Title: At2g47640 (Small nuclear ribonucleoprotein Sm D2) in Arabidopsis thaliana

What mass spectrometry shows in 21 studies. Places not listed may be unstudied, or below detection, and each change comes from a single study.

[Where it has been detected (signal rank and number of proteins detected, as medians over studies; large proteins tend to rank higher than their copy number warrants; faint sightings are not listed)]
  mature pollen [rank 790 of 3700 (1 study)]
  embryo [rank 620 of 1900 (1 study)]
  root [rank 2700 of 6600 (3 studies, 2400 to 3200)]
  seedling [rank 2200 of 4300 (7 studies, 1400 to 2700)]
  whole plant [rank 2600 of 4600 (3 studies, 1800 to 3400)]

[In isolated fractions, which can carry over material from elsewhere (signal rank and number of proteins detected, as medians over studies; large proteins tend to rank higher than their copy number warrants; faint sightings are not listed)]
  inflorescence, nuclei-enriched extract [rank 470 of 3200 (1 study)]
  seed, monosomes [rank 940 of 6300 (1 study)]
  cell suspension culture, soluble fraction [rank 1100 of 6000 (1 study)]
  seed, polysomes [rank 1300 of 6400 (1 study)]

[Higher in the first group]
  rof1 rof2 double mutant Arabidopsis thaliana seedlings; heat acclimation (37 °C, 4.5 h) vs control 22 °C, rof1 rof2 double mutant: quantified only in double heat (n=3)

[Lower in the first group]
  leaves of 5-week-old Arabidopsis thaliana Col-0 plants; 8 h high light vs normal light, in deg1 mutant: 3× (n=4)
  seedlings of Arabidopsis thaliana bes1-D mutant; 150 mM NaCl for 2 days vs untreated, in bes1-D: 3.9× (n=3)
  Arabidopsis thaliana Col-0 plants; carbon starvation vs control with carbon: 2.6× (n=4)
  Arabidopsis thaliana Col-0 plants; nitrogen starvation vs control with nitrogen: 1.7× (n=4)
  Arabidopsis thaliana plants; carbon starvation vs control with carbon, in atg5 knockout: 2.2× (n=4)
  Arabidopsis thaliana plants; nitrogen starvation vs control with nitrogen, in atg5 knockout: 2.6× (n=4); this study has 4 more such comparisons

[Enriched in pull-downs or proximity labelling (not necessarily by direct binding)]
  anti-GFP immunoprecipitates from nuclei of inflorescence meristems of Arabidopsis thaliana 35S:AP1-GR ap1 cal plants; FUL-GFP pull-down vs control anti-GFP IP without FUL-GFP: quantified only in IM FUL-GFP IP (n=2)
  anti-GFP pull-downs from leaves of adult Arabidopsis thaliana plants inoculated with Pseudomonas syringae pv. tomato DC3000 hrcC-; YFP-RH3 pull-down vs untransformed control, Pst DC3000 hrcC- inoculated: quantified only in RH3 hrcC- (n=3)